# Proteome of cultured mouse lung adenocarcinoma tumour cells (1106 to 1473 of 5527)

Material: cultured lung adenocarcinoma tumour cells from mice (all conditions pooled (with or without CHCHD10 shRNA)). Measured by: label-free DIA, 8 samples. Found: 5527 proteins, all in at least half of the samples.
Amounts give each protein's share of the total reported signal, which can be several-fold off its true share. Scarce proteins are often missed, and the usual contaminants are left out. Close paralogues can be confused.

symbol,protein_name,share (ppm),seen_in
Tmem165,Putative divalent cation/proton antiporter TMEM165,130,8/8
Cherp,Calcium homeostasis endoplasmic reticulum protein,130,8/8
Fhod1,FH1/FH2 domain-containing protein 1,130,8/8
Psme3,Proteasome activator complex subunit 3,130,8/8
Ctbp1,C-terminal-binding protein 1,130,8/8
Ubtf,Nucleolar transcription factor 1,130,8/8
Chp1,Calcineurin B homologous protein 1,130,8/8
Rpl37a,Large ribosomal subunit protein eL43,130,8/8
Psmd13,26S proteasome non-ATPase regulatory subunit 13,130,8/8
Puf60,Poly(U)-binding-splicing factor PUF60,130,8/8
Mta2,Metastasis-associated protein MTA2,130,8/8
Pcbd1,Pterin-4-alpha-carbinolamine dehydratase,130,8/8
Ranbp3,Ran-binding protein 3,130,8/8
Rpl34,Large ribosomal subunit protein eL34,130,8/8
Lims1,LIM and senescent cell antigen-like-containing domain protein 1,130,8/8
Map2k3,Dual specificity mitogen-activated protein kinase kinase 3,130,8/8
Ptbp3,Polypyrimidine tract-binding protein 3,130,8/8
Wars1,"Tryptophan--tRNA ligase, cytoplasmic",130,8/8
Oxr1,Oxidation resistance protein 1,120,8/8
Tfrc,Transferrin receptor protein 1,120,8/8
Tsg101,Tumor susceptibility gene 101 protein,120,8/8
Necap1,Adaptin ear-binding coat-associated protein 1,120,8/8
Babam1,BRISC and BRCA1-A complex member 1,120,8/8
Nrdc,Nardilysin,120,8/8
Cdk4,Cyclin-dependent kinase 4,120,8/8
Shc1,SHC-transforming protein 1,120,8/8
Hectd1,E3 ubiquitin-protein ligase HECTD1,120,8/8
Hnrnpul1,Heterogeneous nuclear ribonucleoprotein U-like protein 1,120,8/8
Atp5pb,"ATP synthase peripheral stalk subunit b, mitochondrial",120,8/8
Smndc1,Survival of motor neuron-related-splicing factor 30,120,8/8
Snx12,Sorting nexin-12,120,8/8
Txndc17,Thioredoxin domain-containing protein 17,120,8/8
Akr1b7,Aldo-keto reductase family 1 member B7,120,7/8
Psmd5,26S proteasome non-ATPase regulatory subunit 5,120,8/8
Ctbp2,C-terminal-binding protein 2,120,8/8
Ppp2r5e,Serine/threonine-protein phosphatase 2A 56 kDa regulatory subunit epsilon isoform,120,8/8
Atad1,Outer mitochondrial transmembrane helix translocase,120,8/8
Baiap2l1,BAR/IMD domain-containing adapter protein 2-like 1,120,8/8
Prpf40a,Pre-mRNA-processing factor 40 homolog A,120,8/8
Csde1,Cold shock domain-containing protein E1,120,8/8
Prmt5,Protein arginine N-methyltransferase 5,120,8/8
Csnk2a2,Casein kinase II subunit alpha',120,8/8
Idh3g,"Isocitrate dehydrogenase [NAD] subunit gamma 1, mitochondrial",120,8/8
Fmr1,Fragile X messenger ribonucleoprotein 1,120,8/8
Eif4a2,Eukaryotic initiation factor 4A-II,120,8/8
Tomm70,Mitochondrial import receptor subunit TOM70,120,8/8
Sfr1,Swi5-dependent recombination DNA repair protein 1 homolog,120,8/8
Grhpr,Glyoxylate reductase/hydroxypyruvate reductase,120,8/8
Naa10,N-alpha-acetyltransferase 10,120,8/8
Rnf2,E3 ubiquitin-protein ligase RING2,120,8/8
Spart,Spartin,120,8/8
Son,Protein SON,120,8/8
Stx7,Syntaxin-7,120,8/8
Kif20a,Kinesin-like protein KIF20A,120,8/8
Cep55,Centrosomal protein of 55 kDa,120,8/8
Aacs,Acetoacetyl-CoA synthetase,120,8/8
Pip4k2c,Phosphatidylinositol 5-phosphate 4-kinase type-2 gamma,120,8/8
Cda,Cytidine deaminase,120,8/8
Ap3d1,AP-3 complex subunit delta-1,120,8/8
Pak1,Serine/threonine-protein kinase PAK 1,120,8/8
Rnpep,Aminopeptidase B,120,8/8
Ctsz,Cathepsin Z,120,8/8
Vps4a,Vacuolar protein sorting-associated protein 4A,120,8/8
Plpbp,Pyridoxal phosphate homeostasis protein,120,8/8
Pih1d1,PIH1 domain-containing protein 1,120,8/8
Dnajb14,DnaJ homolog subfamily B member 14,120,7/8
Mtrex,Exosome RNA helicase MTR4,120,8/8
Apex1,DNA repair nuclease/redox regulator APEX1,120,8/8
Aco1,Cytoplasmic aconitate hydratase,120,8/8
Mri1,Methylthioribose-1-phosphate isomerase,120,8/8
Zc3h15,Zinc finger CCCH domain-containing protein 15,120,8/8
Blvra,Biliverdin reductase A,120,8/8
Cast,Calpastatin,120,8/8
Pdcd6,Programmed cell death protein 6,120,8/8
Prrc2a,Protein PRRC2A,120,8/8
Gpx4,Phospholipid hydroperoxide glutathione peroxidase GPX4,120,8/8
Gfus,GDP-L-fucose synthase,120,8/8
Nup35,Nucleoporin NUP35,120,8/8
Polr2e,"DNA-directed RNA polymerases I, II, and III subunit RPABC1",120,8/8
Rpl19,Large ribosomal subunit protein eL19,120,8/8
Atp6v1g1,V-type proton ATPase subunit G 1,120,8/8
Ndufs4,"NADH dehydrogenase [ubiquinone] iron-sulfur protein 4, mitochondrial",120,8/8
Srsf3,Serine/arginine-rich splicing factor 3,120,8/8
Slc25a5,ADP/ATP translocase 2,120,8/8
Cops8,COP9 signalosome complex subunit 8,120,8/8
Gigyf1,GRB10-interacting GYF protein 1,120,8/8
Ube2c,Ubiquitin-conjugating enzyme E2 C,120,8/8
Ahsa2,Activator of 90 kDa heat shock protein ATPase homolog 2,110,8/8
Dnajc3,DnaJ homolog subfamily C member 3,110,8/8
Myo1c,Unconventional myosin-Ic,110,8/8
Srsf7,Serine/arginine-rich splicing factor 7,110,8/8
Cnpy4,Protein canopy homolog 4,110,8/8
Nup62,Nuclear pore glycoprotein p62,110,8/8
Acat2,"Acetyl-CoA acetyltransferase, cytosolic",110,8/8
Actl6a,Actin-like protein 6A,110,8/8
Gemin5,Gem-associated protein 5,110,8/8
Ap3b1,AP-3 complex subunit beta-1,110,8/8
Cops2,COP9 signalosome complex subunit 2,110,8/8
Eml4,Echinoderm microtubule-associated protein-like 4,110,8/8
Gdi1,Rab GDP dissociation inhibitor alpha,110,8/8
Pls1,Plastin-1,110,8/8
Junb,Transcription factor JunB,110,8/8
Psmg1,Proteasome assembly chaperone 1,110,8/8
Prkaca,cAMP-dependent protein kinase catalytic subunit alpha,110,8/8
Sephs1,"Selenide, water dikinase 1",110,8/8
Slc12a2,Solute carrier family 12 member 2,110,8/8
Ppat,Amidophosphoribosyltransferase,110,8/8
Cisd1,CDGSH iron-sulfur domain-containing protein 1,110,8/8
Anxa7,Annexin A7,110,8/8
Srrt,Serrate RNA effector molecule homolog,110,8/8
Kif11,Kinesin-like protein KIF11,110,8/8
Pdcd5,Programmed cell death protein 5,110,8/8
Lsm6,U6 snRNA-associated Sm-like protein LSm6,110,8/8
Cox15,Heme A synthase COX15,110,8/8
Wbp11,WW domain-binding protein 11,110,8/8
Mvb12a,Multivesicular body subunit 12A,110,8/8
Uqcrb,Cytochrome b-c1 complex subunit 7,110,8/8
Sorbs2,Sorbin and SH3 domain-containing protein 2,110,8/8
Bud31,Protein BUD31 homolog,110,8/8
Npepps,Puromycin-sensitive aminopeptidase,110,8/8
Shtn1,Shootin-1,110,8/8
Nup155,Nuclear pore complex protein Nup155,110,8/8
Acaa2,"3-ketoacyl-CoA thiolase, mitochondrial",110,8/8
Cdc26,Anaphase-promoting complex subunit CDC26,110,8/8
Cdk7,Cyclin-dependent kinase 7,110,8/8
Lig1,DNA ligase 1,110,8/8
Znf638,Zinc finger protein 638,110,8/8
Dnajc2,DnaJ homolog subfamily C member 2,110,8/8
Letm1,Mitochondrial proton/calcium exchanger protein,110,8/8
Ppa2,"Inorganic pyrophosphatase 2, mitochondrial",110,8/8
Mat2b,Methionine adenosyltransferase 2 subunit beta,110,8/8
Llgl2,LLGL scribble cell polarity complex component 2,110,8/8
Dkc1,H/ACA ribonucleoprotein complex subunit DKC1,110,8/8
Nup214,Nuclear pore complex protein Nup214,110,8/8
Srsf5,Serine/arginine-rich splicing factor 5,110,8/8
Smarcc2,SWI/SNF complex subunit SMARCC2,110,8/8
Hspa14,Heat shock 70 kDa protein 14,110,8/8
Nudt5,ADP-sugar pyrophosphatase,110,8/8
Nmt2,Glycylpeptide N-tetradecanoyltransferase 2,110,8/8
Cth,Cystathionine gamma-lyase,110,8/8
Paip1,Polyadenylate-binding protein-interacting protein 1,110,8/8
Ppp2r5c,Serine/threonine-protein phosphatase 2A 56 kDa regulatory subunit gamma isoform,110,8/8
Pxn,Paxillin,110,8/8
Dnajc8,DnaJ homolog subfamily C member 8,110,8/8
Dhrs4,Dehydrogenase/reductase SDR family member 4,110,8/8
Pcnp,PEST proteolytic signal-containing nuclear protein,110,8/8
Lin7c,Protein lin-7 homolog C,110,8/8
Gatad2a,Transcriptional repressor p66 alpha,110,8/8
Bzw2,eIF5-mimic protein 1,110,8/8
Bcat2,"Branched-chain-amino-acid aminotransferase, mitochondrial",110,8/8
Nudcd3,NudC domain-containing protein 3,110,8/8
Anapc2,Anaphase-promoting complex subunit 2,110,8/8
Bax,Apoptosis regulator BAX,110,8/8
Snw1,SNW domain-containing protein 1,110,8/8
Krt7,"Keratin, type II cytoskeletal 7",110,8/8
Erp44,Endoplasmic reticulum resident protein 44,110,8/8
Rrp12,RRP12-like protein,110,8/8
Adh5,Alcohol dehydrogenase class-3,110,8/8
Mthfd2,"Bifunctional methylenetetrahydrofolate dehydrogenase/cyclohydrolase, mitochondrial",110,8/8
Rab21,Ras-related protein Rab-21,110,8/8
RTRAF,"RNA transcription, translation and transport factor protein",110,8/8
Ethe1,"Persulfide dioxygenase ETHE1, mitochondrial",110,8/8
Lmtk2,Serine/threonine-protein kinase LMTK2,110,8/8
Emg1,Ribosomal RNA small subunit methyltransferase NEP1,110,8/8
Cops5,COP9 signalosome complex subunit 5,100,8/8
Ppm1b,Protein phosphatase 1B,100,8/8
Rabep1,Rab GTPase-binding effector protein 1,100,8/8
Phc2,Polyhomeotic-like protein 2,100,8/8
Pds5a,Sister chromatid cohesion protein PDS5 homolog A,100,8/8
Sbds,Ribosome maturation protein SBDS,100,8/8
Cox17,Cytochrome c oxidase copper chaperone,100,8/8
Uba3,NEDD8-activating enzyme E1 catalytic subunit,100,8/8
Tcerg1,Transcription elongation regulator 1,100,8/8
Rpf2,Ribosome production factor 2 homolog,100,8/8
Drap1,Dr1-associated corepressor,100,8/8
Lman2,Vesicular integral-membrane protein VIP36,100,8/8
Qars1,Glutamine--tRNA ligase,100,8/8
Dnajb1,DnaJ homolog subfamily B member 1,100,8/8
Ddost,Dolichyl-diphosphooligosaccharide--protein glycosyltransferase 48 kDa subunit,100,8/8
Kif4,Chromosome-associated kinesin KIF4,100,8/8
Farsa,Phenylalanine--tRNA ligase alpha subunit,100,8/8
Ppp1r2,Protein phosphatase inhibitor 2,100,8/8
Ndufs3,"NADH dehydrogenase [ubiquinone] iron-sulfur protein 3, mitochondrial",100,8/8
Agps,"Alkyldihydroxyacetonephosphate synthase, peroxisomal",100,8/8
Cxxc1,CXXC-type zinc finger protein 1,100,8/8
Anln,Anillin,100,8/8
Tbl2,Transducin beta-like protein 2,100,8/8
Ppp4r2,Serine/threonine-protein phosphatase 4 regulatory subunit 2,100,8/8
Pdcl3,Phosducin-like protein 3,100,8/8
Irf2bp2,Interferon regulatory factor 2-binding protein 2,100,8/8
Inppl1,"Phosphatidylinositol 3,4,5-trisphosphate 5-phosphatase 2",100,8/8
Wdr46,WD repeat-containing protein 46,100,8/8
Cdkn2aip,CDKN2A-interacting protein,100,8/8
Ccdc47,PAT complex subunit CCDC47,100,8/8
Myh10,Myosin-10,100,8/8
Rps28,Small ribosomal subunit protein eS28,100,8/8
Pdcd11,Protein RRP5 homolog,100,8/8
Usp39,Ubiquitin carboxyl-terminal hydrolase 39,100,8/8
Sh3gl1,Endophilin-A2,100,8/8
Utp18,U3 small nucleolar RNA-associated protein 18 homolog,100,8/8
Reep4,Receptor expression-enhancing protein 4,100,8/8
Trnt1,"CCA tRNA nucleotidyltransferase 1, mitochondrial",100,8/8
Psmb2,Proteasome subunit beta type-2,100,8/8
Cdv3,Protein CDV3,100,8/8
Cops6,COP9 signalosome complex subunit 6,100,8/8
Bola2,BolA-like protein 2,100,8/8
Setd3,Actin-histidine N-methyltransferase,100,8/8
Cbfb,Core-binding factor subunit beta,100,8/8
Snx6,Sorting nexin-6,100,8/8
Tmed10,Transmembrane emp24 domain-containing protein 10,100,8/8
Papss1,Bifunctional 3'-phosphoadenosine 5'-phosphosulfate synthase 1,100,8/8
Cbl,E3 ubiquitin-protein ligase CBL,100,8/8
Chmp3,Charged multivesicular body protein 3,100,8/8
Smc4,Structural maintenance of chromosomes protein 4,100,8/8
Sf3b6,Splicing factor 3B subunit 6,100,8/8
Ap2m1,AP-2 complex subunit mu,99,8/8
Xrn2,5'-3' exoribonuclease 2,99,8/8
Acadm,"Medium-chain specific acyl-CoA dehydrogenase, mitochondrial",99,8/8
Arhgef2,Rho guanine nucleotide exchange factor 2,99,8/8
Bag6,Large proline-rich protein BAG6,99,8/8
Ppil1,Peptidyl-prolyl cis-trans isomerase-like 1,99,8/8
Ndrg1,Protein NDRG1,99,8/8
Rictor,Rapamycin-insensitive companion of mTOR,99,8/8
Atp5mg,"ATP synthase F(0) complex subunit g, mitochondrial",99,8/8
Tra2b,Transformer-2 protein homolog beta,99,8/8
Arhgef1,Rho guanine nucleotide exchange factor 1,99,8/8
Ckap5,Cytoskeleton-associated protein 5,98,8/8
Hypk,Huntingtin-interacting protein K,98,8/8
Marcks,Myristoylated alanine-rich C-kinase substrate,98,8/8
Krr1,KRR1 small subunit processome component homolog,98,8/8
Arpin,Arpin,98,8/8
Pin4,Peptidyl-prolyl cis-trans isomerase NIMA-interacting 4,98,8/8
Klhdc4,Kelch domain-containing protein 4,98,8/8
Washc2,WASH complex subunit 2,98,8/8
Zyx,Zyxin,97,8/8
Dctpp1,dCTP pyrophosphatase 1,97,8/8
Tbl1xr1,F-box-like/WD repeat-containing protein TBL1XR1,97,8/8
Smarcc1,SWI/SNF complex subunit SMARCC1,97,8/8
Scarb2,Lysosome membrane protein 2,97,8/8
Snrnp40,U5 small nuclear ribonucleoprotein 40 kDa protein,97,8/8
Nes,Nestin,97,8/8
Gtpbp4,GTP-binding protein 4,97,8/8
Itga6,Integrin alpha-6,97,8/8
Slc44a2,Choline transporter-like protein 2,97,8/8
Fmnl3,Formin-like protein 3,97,8/8
Slc25a10,Mitochondrial dicarboxylate carrier,97,8/8
Custos,Protein CUSTOS,96,8/8
Decr1,"2,4-dienoyl-CoA reductase [(3E)-enoyl-CoA-producing], mitochondrial",96,8/8
Cyp20a1,Cytochrome P450 20A1,96,8/8
Mrps7,Small ribosomal subunit protein uS7m,96,8/8
Uchl3,Ubiquitin carboxyl-terminal hydrolase isozyme L3,96,8/8
M6pr,Cation-dependent mannose-6-phosphate receptor,96,8/8
Ctsc,Dipeptidyl peptidase 1,96,8/8
Rad50,DNA repair protein RAD50,96,8/8
Cdk2,Cyclin-dependent kinase 2,95,8/8
Ube4b,Ubiquitin conjugation factor E4 B,95,8/8
Baiap2,BAR/IMD domain-containing adapter protein 2,95,8/8
Exosc9,Exosome complex component RRP45,95,8/8
Tsnax,Translin-associated protein X,95,8/8
Baz1b,Tyrosine-protein kinase BAZ1B,95,8/8
Ccdc9,Coiled-coil domain-containing protein 9,95,8/8
Src,Proto-oncogene tyrosine-protein kinase Src,94,8/8
Hip1,Huntingtin-interacting protein 1,94,8/8
Bpnt1,"3'(2'),5'-bisphosphate nucleotidase 1",94,8/8
Ssr1,Translocon-associated protein subunit alpha,94,8/8
Ubqln4,Ubiquilin-4,94,8/8
Qki,KH domain-containing RNA-binding protein QKI,94,8/8
Parva,Alpha-parvin,94,8/8
Gclm,Glutamate--cysteine ligase regulatory subunit,94,8/8
Myo18a,Unconventional myosin-XVIIIa,94,8/8
Colgalt1,Procollagen galactosyltransferase 1,93,8/8
Bysl,Bystin,93,8/8
Septin6,Septin-6,93,8/8
Fam114a2,Protein FAM114A2,93,8/8
Nrbp1,Nuclear receptor-binding protein,93,8/8
Armc10,Armadillo repeat-containing protein 10,93,8/8
Stt3a,Dolichyl-diphosphooligosaccharide--protein glycosyltransferase subunit STT3A,93,8/8
Vdac3,Non-selective voltage-gated ion channel VDAC3,93,8/8
Rin1,Ras and Rab interactor 1,93,8/8
Arpp19,cAMP-regulated phosphoprotein 19,92,8/8
Safb,Scaffold attachment factor B1,92,8/8
Ddx50,ATP-dependent RNA helicase DDX50,92,8/8
Tyms,Thymidylate synthase,92,8/8
Cpne3,Copine-3,92,8/8
Mrpl49,Large ribosomal subunit protein mL49,92,8/8
Cul4b,Cullin-4B,92,8/8
Rock1,Rho-associated protein kinase 1,92,8/8
Hmgn5,High mobility group nucleosome-binding domain-containing protein 5,92,8/8
Emd,Emerin,92,8/8
Arl2,ADP-ribosylation factor-like protein 2,92,8/8
Scyl2,SCY1-like protein 2,92,8/8
Lmnb2,Lamin-B2,92,8/8
Raver1,Ribonucleoprotein PTB-binding 1,92,8/8
Dctd,Deoxycytidylate deaminase,91,8/8
Tpp2,Tripeptidyl-peptidase 2,91,8/8
Rrp7a,Ribosomal RNA-processing protein 7 homolog A,91,8/8
Cyfip1,Cytoplasmic FMR1-interacting protein 1,91,8/8
Pter,N-acetyltaurine hydrolase,91,8/8
Ap2a2,AP-2 complex subunit alpha-2,91,8/8
Rnf213,E3 ubiquitin-protein ligase RNF213,91,8/8
Bccip,BRCA2 and CDKN1A-interacting protein,91,8/8
Tnpo2,Transportin-2,91,8/8
Dnajb6,DnaJ homolog subfamily B member 6,91,8/8
Pck2,"Phosphoenolpyruvate carboxykinase [GTP], mitochondrial",91,8/8
Idi1,Isopentenyl-diphosphate Delta-isomerase 1,91,8/8
Gatad2b,Transcriptional repressor p66-beta,91,8/8
Basp1,Brain acid soluble protein 1,91,8/8
Spag7,Sperm-associated antigen 7,90,8/8
Anapc1,Anaphase-promoting complex subunit 1,90,8/8
Ppic,Peptidyl-prolyl cis-trans isomerase C,90,8/8
Rad21,Double-strand-break repair protein rad21 homolog,90,8/8
Dnm2,Dynamin-2,90,8/8
Dad1,Dolichyl-diphosphooligosaccharide--protein glycosyltransferase subunit DAD1,90,8/8
Blmh,Bleomycin hydrolase,90,8/8
Gcc2,GRIP and coiled-coil domain-containing protein 2,90,8/8
Cip2a,Protein CIP2A,90,8/8
Gpatch11,G patch domain-containing protein 11,89,8/8
Cdc123,Translation initiation factor eIF2 assembly protein,89,8/8
Opa1,"Dynamin-like GTPase OPA1, mitochondrial",89,8/8
Ankfy1,Rabankyrin-5,89,8/8
Trim47,E3 ubiquitin-protein ligase TRIM47,89,8/8
Gnpat,Dihydroxyacetone phosphate acyltransferase,89,8/8
Rab35,Ras-related protein Rab-35,89,8/8
Dst,Dystonin,89,8/8
Cnot1,CCR4-NOT transcription complex subunit 1,89,8/8
Timm44,Mitochondrial import inner membrane translocase subunit TIM44,89,8/8
Rap1gds1,Rap1 GTPase-GDP dissociation stimulator 1,89,8/8
Eml5,Echinoderm microtubule-associated protein-like 5,89,7/8
Aldh1a1,Aldehyde dehydrogenase 1A1,88,8/8
Sart1,U4/U6.U5 tri-snRNP-associated protein 1,88,8/8
Dbnl,Drebrin-like protein,88,8/8
Commd3,COMM domain-containing protein 3,88,8/8
Ncapd3,Condensin-2 complex subunit D3,88,8/8
Nup107,Nuclear pore complex protein Nup107,88,8/8
Smpd2,Sphingomyelin phosphodiesterase 2,88,8/8
Slirp,"SRA stem-loop-interacting RNA-binding protein, mitochondrial",88,8/8
Aldh7a1,Alpha-aminoadipic semialdehyde dehydrogenase,88,8/8
Tvp23b,Golgi apparatus membrane protein TVP23 homolog B,88,5/8
Gps1,COP9 signalosome complex subunit 1,88,8/8
Wnk1,Serine/threonine-protein kinase WNK1,88,8/8
Ube2r2,Ubiquitin-conjugating enzyme E2 R2,88,8/8
Ube2v1,Ubiquitin-conjugating enzyme E2 variant 1,88,8/8
Pes1,Pescadillo homolog,87,8/8
Dhfr,Dihydrofolate reductase,87,8/8
Memo1,Protein MEMO1,87,8/8
Luc7l2,Putative RNA-binding protein Luc7-like 2,87,8/8
Dnm3,Dynamin-3,87,8/8
Napa,Alpha-soluble NSF attachment protein,87,8/8
Zng1,Zinc-regulated GTPase metalloprotein activator 1,87,8/8
Nup43,Nucleoporin Nup43,87,8/8
Rnf114,E3 ubiquitin-protein ligase RNF114,87,8/8
Nudt9,"ADP-ribose pyrophosphatase, mitochondrial",87,8/8
Dctn2,Dynactin subunit 2,87,8/8
Atl3,Atlastin-3,86,8/8
Ripk1,Receptor-interacting serine/threonine-protein kinase 1,86,8/8
Fam98b,Protein FAM98B,86,8/8
Abi1,Abl interactor 1,86,8/8
Capn1,Calpain-1 catalytic subunit,86,8/8
Eif3l,Eukaryotic translation initiation factor 3 subunit L,86,8/8
Mdc1,Mediator of DNA damage checkpoint protein 1,86,8/8
Scfd1,Sec1 family domain-containing protein 1,86,8/8
Eif2b4,Translation initiation factor eIF2B subunit delta,86,8/8
Pik3c3,Phosphatidylinositol 3-kinase catalytic subunit type 3,86,8/8
Hells,Lymphocyte-specific helicase,85,8/8
Sqstm1,Sequestosome-1,85,8/8
Me2,"NAD-dependent malic enzyme, mitochondrial",85,8/8
Rab18,Ras-related protein Rab-18,85,8/8
Tm9sf3,Transmembrane 9 superfamily member 3,85,8/8